== SNRPN Small nuclear ribonucleoprotein-associated protein N, Homo sapiens ==

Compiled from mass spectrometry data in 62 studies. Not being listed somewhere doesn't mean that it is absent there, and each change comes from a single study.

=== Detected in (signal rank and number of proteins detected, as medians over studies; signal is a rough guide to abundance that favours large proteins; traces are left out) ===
BE(2)-C cells | #290 of 7400 (1 study)
SW1463 cells | #360 of 8600 (1 study)
T-ALL cells | #340 of 7500 (1 study)
hESC-derived organoids | #360 of 7200 (1 study)
B-ALL cells | #180 of 1800 (1 study)
medulloblastoma | #430 of 7200 (1 study)
UM-UC-3 cells | #440 of 5200 (1 study)
OMM2.3 cells | #390 of 3300 (1 study)
OCI cells | #380 of 2900 (1 study)
glioma stem cells | #440 of 3600 (1 study)
SW620 cells | #370 of 2100 (2 studies, 310 to 430)
SeAx cells | #520 of 3500 (1 study)
aortic smooth muscle cells | #750 of 5300 (1 study)
vertebral bone marrow | #310 of 760 (1 study)
cardiac fibroblasts | #750 of 3900 (1 study)
prostate tumor xenograft | #480 of 1500 (1 study)
embryoid bodies | #1100 of 7200 (1 study)
HepaRG cells | #600 of 2200 (1 study)
NCI-H1650 cells | #750 of 3300 (1 study)
LNCaP-abl cells | #560 of 1900 (1 study)
RPE-1 cells | #610 of 2200 (2 studies, 490 to 740)
cervical squamous cell carcinoma cells | #1100 of 6300 (1 study)
lung microvascular endothelial cells | #960 of 4600 (1 study)
SEM cells | #1300 of 8100 (1 study)
iPSC-derived astrocytes (Homo sapiens with JC polyomavirus) | #1300 of 7600 (1 study)
HT-29 cells | #1400 of 8300 (2 studies, 460 to 2400)
SCC61 cells | #920 of 3300 (1 study)
midbrain organoids | #1300 of 6300 (1 study)
SQ20B cells | #920 of 3200 (1 study)
BPH1 cells | #650 of 1600 (1 study)
organotypic epidermis | #1400 of 6700 (1 study)
JSQ-3 cells | #970 of 3300 (1 study)
C-33 A cells | #640 of 1400 (1 study)
ACH-3P cells | #900 of 2600 (1 study)
HEK293T cells (Homo sapiens with Human immunodeficiency virus 2) | #540 of 890 (1 study)
retina | #860 of 2100 (1 study)
lymph node | #900 of 2000 (1 study)
Caki-1 cells | #950 of 2200 (1 study)
bile duct | #610 of 880 (1 study)
honeycomb cyst airway | #1300 of 3500 (1 study)
MRC-5 cells (Homo sapiens with Simian adenovirus Y25 with Severe acute respiratory syndrome coronavirus 2) | #1600 of 5900 (1 study)
SiHa cells | #820 of 1400 (1 study)
thyroid | #1000 of 1900 (1 study)
MRC-5 cells | #1800 of 5900 (1 study)
epithelium overlying fibroblastic foci | #1200 of 2500 (1 study)
small airway | #1200 of 2600 (1 study)
interventricular septum | #1900 of 5400 (1 study)
colon mucosa | #1600 of 3300 (1 study)
BeWo b30 cells | #1800 of 4000 (1 study)
MCF10A cells | #2700 of 8300 (2 studies, 500 to 4900)
foreskin fibroblasts | #2700 of 7200 (1 study)
cerebral organoids | #2500 of 6500 (2 studies, 1100 to 3900)
myospheres | #1600 of 2500 (1 study)
perirhinal cortex | #2500 of 4900 (1 study)
entorhinal cortex | #2800 of 4800 (1 study)
CA1 region of hippocampus | #2900 of 5300 (1 study)
hippocampus | #3000 of 5300 (1 study)
trophoblast stem cells | #2800 of 4400 (1 study)
SK-OV-3 cells | #3300 of 4800 (1 study)
stem cell-derived cerebral organoids | #3800 of 5600 (1 study)
DAOY cells | #4600 of 7000 (1 study)
prefrontal cortex | #5500 of 8500 (1 study)

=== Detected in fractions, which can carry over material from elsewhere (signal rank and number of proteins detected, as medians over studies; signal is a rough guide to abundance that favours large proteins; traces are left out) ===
HCT116 cells, cytoplasm | #540 of 3200 (1 study)
HCT116 cells, mitochondria | #530 of 2700 (1 study)
Jurkat cells, extracellular vesicles | #460 of 1600 (1 study)
HEK293 cells, soluble fraction | #1100 of 4300 (1 study)

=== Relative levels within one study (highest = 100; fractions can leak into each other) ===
embryoid bodies 100, induced pluripotent stem cells 89, foreskin fibroblasts 45
NOMO-1 cells 100, K562 cells 96

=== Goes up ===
Alzheimer's disease vs healthy control, in detergent-insoluble fraction of dorsolateral prefrontal cortex from human post-mortem brain: 3.1× (n=12)
Crohn's disease vs healthy control, in intestinal biopsies (ileum or colon) from newly diagnosed, treatment-naive patients and healthy controls: 1.6× (n=67)
JNJ-64619178 plus indisulam (96 h) vs DMSO, in human PSN1 pancreatic cancer cells: 12× (n=8)
oxaliplatin vs untreated, both with scramble siRNA, in human SW620 colorectal cancer cells: 1.7× (n=3)

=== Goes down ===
day 13 of differentiation vs day 0 iPSCs, in human Ff-I01 iPSCs differentiated into hepatocyte-like cells in 2D culture: 1.4× (n=3)
day 17 of differentiation vs day 0 iPSCs, in human Ff-I01 iPSCs differentiated into hepatocyte-like cells in 2D culture: 1.4× (n=2)
day 21 of differentiation vs day 0 iPSCs, in human Ff-I01 iPSCs differentiated into hepatocyte-like cells in 2D culture: 1.9× (n=3)
4 days vs 0 min of differentiation, in human pluripotent stem cells differentiating into cerebral organoids: 1.5× (n=4)
8 days vs 0 min of differentiation, in human pluripotent stem cells differentiating into cerebral organoids: 1.6× (n=4)
temozolomide for 6 days vs untreated, in human U251 glioblastoma cells under continuous temozolomide treatment: 1.6× (n=5)

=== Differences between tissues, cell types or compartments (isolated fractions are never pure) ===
density fraction 4 (endo-lysosomal-enriched EVs) vs fraction 1 (plasma membrane-enriched EVs), in extracellular vesicles isolated by density gradient from postmortem brain tissue of individuals with Alzheimer's disease: 2.6× lower (n=8)
density fraction 8 vs fraction 1, in extracellular vesicles isolated by density gradient from postmortem brain tissue of individuals with Alzheimer's disease: 5.4× lower (n=5)
epithelium overlying fibroblastic foci vs IPF alveoli, in laser-capture microdissected formalin-fixed lung tissue from humans: 1.8× higher (n=11)
fibroblasts vs iPSCs, in Homo sapiens: 1.8× lower (n=3)
HT-29 cells vs iPSCs, in Homo sapiens: 1.5× lower (n=3)
RKO cells vs iPSCs, in Homo sapiens: 1.6× lower (n=3)
small extracellular vesicles vs cell lysate, in human SW480 colorectal cancer cells: 25× lower (n=3)
large extracellular vesicles vs cell lysate, in human SW480 colorectal cancer cells: 26× lower (n=3)
small membrane-bound remnants vs cell lysate, in human SW480 colorectal cancer cells: 14× lower (n=3)
small extracellular vesicles vs cell lysate, in human SW620 colorectal cancer cells: 91× lower (n=3)
large extracellular vesicles vs cell lysate, in human SW620 colorectal cancer cells: 53× lower (n=3)
small membrane-bound remnants vs cell lysate, in human SW620 colorectal cancer cells: 17× lower (n=3)